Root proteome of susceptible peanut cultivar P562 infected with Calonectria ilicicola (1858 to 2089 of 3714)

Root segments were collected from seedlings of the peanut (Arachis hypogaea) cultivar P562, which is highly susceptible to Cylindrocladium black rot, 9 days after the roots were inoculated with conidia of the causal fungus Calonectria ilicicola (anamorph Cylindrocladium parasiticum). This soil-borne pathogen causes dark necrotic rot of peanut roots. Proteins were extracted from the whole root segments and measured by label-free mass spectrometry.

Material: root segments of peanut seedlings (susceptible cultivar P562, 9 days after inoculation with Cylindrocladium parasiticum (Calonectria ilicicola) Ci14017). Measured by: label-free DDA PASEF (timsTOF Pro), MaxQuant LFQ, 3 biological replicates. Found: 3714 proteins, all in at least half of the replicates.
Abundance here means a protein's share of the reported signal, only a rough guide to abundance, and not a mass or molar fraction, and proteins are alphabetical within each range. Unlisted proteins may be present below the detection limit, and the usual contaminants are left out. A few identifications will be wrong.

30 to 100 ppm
RYQ78809.1 mitogen-activated protein kinase kinase 2
RYQ78992.1 protein CROWDED NUCLEI 1
RYQ79053.1 WD repeat-containing protein VIP3
RYQ79055.1 importin beta-like SAD2
RYQ81157.1 probable prolyl 4-hydroxylase 10
RYQ81209.1 ubiquitin domain-containing protein DSK2b-like
RYQ81454.1 pentatricopeptide repeat-containing protein At1g31920
RYQ81490.1 glycerol-3-phosphate acyltransferase, chloroplastic
RYQ81728.1 trafficking protein particle complex subunit 11
RYQ82398.1 60S ribosomal protein L26-1-like
RYQ83400.1 probable acetyltransferase NATA1-like
RYQ83544.1 carbamoyl-phosphate synthase small chain, chloroplastic-like
RYQ83974.1 stearoyl-[acyl-carrier-protein] 9-desaturase, chloroplastic
RYQ84583.1 LOW QUALITY PROTEIN: methylesterase 17
RYQ85369.1 ER membrane protein complex subunit 1
RYQ85384.1 prefoldin subunit 6-like
RYQ85852.1 multiple inositol polyphosphate phosphatase 1 isoform X1
RYQ85988.1 alpha-1,4 glucan phosphorylase L isozyme, chloroplastic/amyloplastic
RYQ86598.1 E3 ubiquitin-protein ligase KEG
RYQ86852.1 isoliquiritigenin 2-O-methyltransferase-like isoform X1
RYQ87136.1 IST1-like protein
RYQ87137.1 ubiquitin-like modifier-activating enzyme 5
RYQ87182.1 60S ribosomal protein L27
RYQ87318.1 heat shock 70 kDa protein 15-like
RYQ87384.1 ruvB-like protein 1
RYQ87553.1 senescence-induced receptor-like serine/threonine-protein kinase
RYQ87916.1 non-specific phospholipase C3-like
RYQ92209.1 probable glutathione S-transferase
RYQ92957.1 exocyst complex component SEC5B-like isoform X1
RYQ92964.1 hevamine-A
RYQ93244.1 formate--tetrahydrofolate ligase
RYQ93283.1 caffeoylshikimate esterase-like
RYQ93327.1 ras-related protein RABE1a-like
RYQ93381.1 myosin-1 isoform X1
RYQ93435.1 V-type proton ATPase subunit B2
RYQ93948.1 1,2-dihydroxy-3-keto-5-methylthiopentene dioxygenase 1
RYQ94372.1 farnesylcysteine lyase
RYQ94999.1 NADH dehydrogenase [ubiquinone] 1 alpha subcomplex subunit 6
RYQ96160.1 ruBisCO large subunit-binding protein subunit beta, chloroplastic
RYQ97948.1 alpha-L-fucosidase 1
RYQ98325.1 beta-fructofuranosidase, cell wall isozyme-like
RYQ98376.1 mitochondrial-processing peptidase subunit alpha-like
RYQ98627.1 universal stress protein A-like protein
RYQ99353.1 poly(ADP-ribose) glycohydrolase 1
RYR00084.1 MLP-like protein 34
RYR00095.1 indole-3-glycerol phosphate synthase, chloroplastic-like
RYR00185.1 small ubiquitin-related modifier 2-like
RYR00786.1 NAD(P)H-dependent 6-deoxychalcone synthase-like isoform X3
RYR01302.1 probable 60S ribosomal protein L14
RYR01696.1 exocyst complex component SEC15B
RYR01701.1 bifunctional epoxide hydrolase 2
RYR01914.1 pto-interacting protein 1-like
RYR01960.1 pectin acetylesterase 3-like isoform X1
RYR02373.1 40S ribosomal protein S24-1
RYR05021.1 protein TPLATE
RYR05364.1 glutamate synthase
RYR06419.1 uncharacterized oxidoreductase At4g09670-like
RYR06590.1 probable serine/threonine-protein kinase At1g01540
RYR07069.1 dolichyl-diphosphooligosaccharide--protein glycosyltransferase subunit STT3B
RYR07110.1 2-hydroxyacyl-CoA lyase-like
RYR07829.1 translation initiation factor IF-2 isoform X2
RYR08393.1 mannose-1-phosphate guanyltransferase alpha-like
RYR09068.1 probable 6-phosphogluconolactonase 2 isoform X1
RYR09676.1 serine/threonine-protein phosphatase PP2A-2 catalytic subunit
RYR10857.1 secretion-regulating guanine nucleotide exchange factor isoform X2
RYR11128.1 soyasapogenol B glucuronide galactosyltransferase-like
RYR11290.1 LOW QUALITY PROTEIN: cysteine desulfurase, mitochondrial
RYR11517.1 chitin elicitor receptor kinase 1-like
RYR11976.1 proline synthase co-transcribed bacterial homolog protein
RYR12291.1 peroxidase A2-like
RYR12319.1 probable ADP-ribosylation factor GTPase-activating protein AGD13
RYR15895.1 glutamine-dependent NAD(+) synthetase
RYR16187.1 UDP-glycosyltransferase 83A1-like
RYR17347.1 flavin-dependent oxidoreductase FOX2-like
RYR17667.1 guanosine nucleotide diphosphate dissociation inhibitor 1
RYR17777.1 40S ribosomal protein S2-4-like
RYR17779.1 protein VAC14 homolog
RYR17813.1 ras GTPase-activating protein-binding protein 2
RYR17814.1 erlin-2-B
RYR19137.1 glutamyl-tRNA(Gln) amidotransferase subunit A isoform X1
RYR19203.1 chaperone protein ClpC, chloroplastic-like
RYR19372.1 GMP synthase [glutamine-hydrolyzing]
RYR20300.1 tubulin--tyrosine ligase-like protein 12
RYR20740.1 leucine-rich repeat extensin-like protein 4
RYR21502.1 bifunctional protein FolD 4, chloroplastic-like
RYR22529.1 nucleolin 1-like isoform X2
RYR22544.1 alanine--tRNA ligase
RYR23958.1 cytochrome b561 and DOMON domain-containing protein At3g07570-like isoform X2
RYR26286.1 60S ribosomal protein L13a-4
RYR27360.1 cold shock domain-containing protein 3
RYR27555.1 probable LRR receptor-like serine/threonine-protein kinase At1g06840
RYR27893.1 proteasome activator subunit 4
RYR28475.1 salicylic acid-binding protein 2-like
RYR28771.1 cytochrome P450 81E8-like
RYR28850.1 GDSL esterase/lipase At1g28570-like
RYR29230.1 GTP-binding protein YPTM2-like isoform X1
RYR29639.1 28 kDa ribonucleoprotein, chloroplastic
RYR30051.1 peroxisomal membrane protein PEX14 isoform X4
RYR30077.1 protein NUCLEAR FUSION DEFECTIVE 2
RYR30148.1 cytokinin dehydrogenase 4-like isoform X2
RYR30365.1 lactation elevated protein 1 isoform X1
RYR30618.1 LOW QUALITY PROTEIN: topless-related protein 4-like
RYR30961.1 putative germin-like protein 2-1
RYR31449.1 PHD finger protein Alfin1
RYR32138.1 40S ribosomal protein S10-like
RYR32226.1 1-aminocyclopropane-1-carboxylate oxidase 5-like
RYR32385.1 MLP-like protein 43
RYR33019.1 chaperone protein ClpB3, chloroplastic-like
RYR33711.1 stromal cell-derived factor 2-like protein
RYR33920.1 ribonuclease P protein subunit p25-like protein isoform X1
RYR34621.1 eukaryotic translation initiation factor 2A
RYR34695.1 coronatine-insensitive protein 1-like
RYR35055.1 formin-like protein 5
RYR35518.1 3-hydroxyisobutyryl-CoA hydrolase-like protein 5
RYR35882.1 receptor-like serine/threonine-protein kinase SD1-8
RYR35990.1 stem-specific protein TSJT1-like
RYR36097.1 trans-resveratrol di-O-methyltransferase-like
RYR36145.1 protein trichome birefringence-like 38 isoform X1
RYR36413.1 protein decapping 5-like isoform X1
RYR36439.1 serine carboxypeptidase-like
RYR36740.1 delta(3,5)-Delta(2,4)-dienoyl-CoA isomerase, peroxisomal-like
RYR36832.1 nifU-like protein 4, mitochondrial
RYR36853.1 glutathione S-transferase DHAR2-like
RYR36922.1 probable prefoldin subunit 5
RYR37470.1 primary amine oxidase-like
RYR37985.1 biotin synthase
RYR39205.1 acyl-CoA-binding domain-containing protein 4
RYR39788.1 cytochrome P450 71A1-like
RYR40291.1 actin-related protein 4-like isoform X1
RYR40442.1 protein ROOT HAIR DEFECTIVE 3-like
RYR41542.1 probable 6-phosphogluconolactonase 5, chloroplastic
RYR41647.1 spermine synthase isoform X2
RYR42378.1 ER membrane protein complex subunit 3-like
RYR42488.1 nucleosome assembly protein 1
RYR44893.1 signal recognition particle subunit SRP68
RYR45140.1 anthocyanidin 3-O-glucosyltransferase 2-like
RYR45245.1 ruvB-like 2
RYR45392.1 tubulin-folding cofactor A isoform X2
RYR45475.1 peptide methionine sulfoxide reductase A1-like isoform X1
RYR45555.1 peroxisomal and mitochondrial division factor 2
RYR45864.1 putative phosphatidylglycerol/phosphatidylinositol transfer protein DDB_G0282179
RYR46051.1 40S ribosomal protein S4-1 isoform X1
RYR46558.1 ras-related protein RHN1
RYR46644.1 internal alternative NAD(P)H-ubiquinone oxidoreductase A2, mitochondrial-like
RYR46988.1 UDP-glycosyltransferase 71K1-like
RYR47230.1 branched-chain-amino-acid aminotransferase 2, chloroplastic-like isoform X2
RYR47261.1 ferrochelatase-2, chloroplastic-like
RYR47300.1 eukaryotic initiation factor 4A-10-like
RYR47763.1 aspartic proteinase Asp1
RYR48061.1 phosphomevalonate kinase
RYR50006.1 AP-4 complex subunit mu-like
RYR50568.1 probable LRR receptor-like serine/threonine-protein kinase At1g53430
RYR50646.1 protein DJ-1 homolog B
RYR50746.1 nuclear pore complex protein NUP50A
RYR50863.1 dnaJ protein P58IPK homolog
RYR51032.1 protein SLOW GREEN 1, chloroplastic-like
RYR51933.1 cystathionine beta-lyase, chloroplastic isoform X1
RYR52105.1 heat shock factor-binding protein 1
RYR52130.1 NADH dehydrogenase [ubiquinone] iron-sulfur protein 5-B-like
RYR52237.1 nitrogen regulatory protein P-II homolog
RYR52443.1 bifunctional epoxide hydrolase 2-like
RYR52452.1 60S ribosomal protein L22-2
RYR52500.1 serine--tRNA ligase-like
RYR52552.1 acyl carrier protein 1, chloroplastic
RYR52675.1 probable low-specificity L-threonine aldolase 1 isoform X1
RYR52689.1 2-methylene-furan-3-one reductase-like
RYR52904.1 arachin Ahy-3-like
RYR53434.1 translin
RYR54278.1 long chain base biosynthesis protein 2a
RYR54638.1 glutaredoxin
RYR55479.1 beta-fructofuranosidase, insoluble isoenzyme CWINV6-like
RYR56289.1 1-aminocyclopropane-1-carboxylate oxidase homolog 1-like
RYR56555.1 caffeoylshikimate esterase
RYR56923.1 transmembrane 9 superfamily member 3
RYR57095.1 nucleolar protein 56-like
RYR57311.1 2-oxoisovalerate dehydrogenase subunit beta 1, mitochondrial
RYR58132.1 extradiol ring-cleavage dioxygenase-like
RYR58203.1 hypersensitive-induced response protein 4-like
RYR58435.1 UDP-glucose 6-dehydrogenase 4
RYR59926.1 signal peptide peptidase-like 2
RYR59929.1 pirin-like protein
RYR60174.1 probable aldo-keto reductase 2
RYR60444.1 malonyl-CoA:anthocyanidin 5-O-glucoside-6-O-malonyltransferase-like
RYR60553.1 SNF1-related protein kinase catalytic subunit alpha KIN10-like
RYR60569.1 KH domain-containing protein At4g18375-like
RYR60929.1 thioredoxin F-type, chloroplastic
RYR60977.1 LOW QUALITY PROTEIN: probable 6-phosphogluconolactonase 4, chloroplastic
RYR61374.1 fasciclin-like arabinogalactan protein 10
RYR62564.1 zinc finger protein ZPR1-like
RYR63025.1 probable histone-arginine methyltransferase 1.4
RYR63348.1 probable carboxylesterase SOBER1-like
RYR63632.1 serine/threonine-protein kinase SRK2A-like
RYR63847.1 L-ascorbate oxidase-like
RYR63983.1 sugar transporter ERD6-like 6
RYR64608.1 probable 3-hydroxyisobutyrate dehydrogenase-like 2, mitochondrial
RYR64968.1 TMV resistance protein N-like
RYR65531.1 GDSL esterase/lipase At5g45920
RYR65568.1 guanylate-binding protein 1
RYR66409.1 angio-associated migratory cell protein-like
RYR67386.1 20 kDa chaperonin, chloroplastic-like
RYR68241.1 probable glutathione S-transferase parC
RYR68496.1 trafficking protein particle complex subunit 3-like
RYR69222.1 dnaJ protein homolog
RYR69257.1 apoptosis-inducing factor homolog A-like
RYR69276.1 ran-binding protein 10-like
RYR69304.1 patellin-3
RYR69444.1 protein RETICULATA-RELATED 4, chloroplastic-like
RYR70051.1 arabinosyltransferase RRA3-like
RYR70071.1 glutamate-1-semialdehyde 2,1-aminomutase, chloroplastic
RYR71159.1 protein SIEVE ELEMENT OCCLUSION B-like
RYR71604.1 DExH-box ATP-dependent RNA helicase DExH12-like
RYR71679.1 UDP-glucuronic acid decarboxylase 2-like
RYR72243.1 60S ribosomal protein L8-3-like
RYR74611.1 60S ribosomal protein L23
RYR74752.1 CCR4-NOT transcription complex subunit 1 isoform X2
RYR75113.1 glyoxylate/succinic semialdehyde reductase 1
RYR75294.1 signal peptidase complex catalytic subunit SEC11A
RYR75480.1 ATPase 11, plasma membrane-type
RYR75567.1 ribulose-phosphate 3-epimerase, chloroplastic
RYR75735.1 single-stranded DNA-binding protein, mitochondrial
RYR75952.1 LOW QUALITY PROTEIN: 5-nucleotidase domain-containing protein 4
RYR76164.1 aspartic proteinase
RYR76664.1 zinc finger BED domain-containing protein DAYSLEEPER
RYR77253.1 thiol protease aleurain-like
RYR77499.1 inositol-tetrakisphosphate 1-kinase 1
RYR77743.1 replication factor C subunit 2
RYR78034.1 transaldolase
RYR78692.1 UDP-glycosyltransferase 84B2-like
RYR79305.1 serine/threonine-protein phosphatase 5 isoform X1
RYR79374.1 CBS domain-containing protein CBSX3, mitochondrial-like
RYR79419.1 eukaryotic translation initiation factor 2 subunit beta-like
RYR79907.1 S-adenosyl-L-methionine-dependent tRNA 4-demethylwyosine synthase-like